## ACTA1 – Actin alpha 1, skeletal muscle in Felis catus

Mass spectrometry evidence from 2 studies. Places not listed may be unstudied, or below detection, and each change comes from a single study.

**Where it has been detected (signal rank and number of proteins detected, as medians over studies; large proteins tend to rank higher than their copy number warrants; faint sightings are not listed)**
* skeletal muscle | no. 8 of 2100 (1 study)
* connective tissue | no. 190 of 1800 (1 study)
* heart | no. 120 of 530 (1 study)
* adipose tissue | no. 190 of 350 (1 study)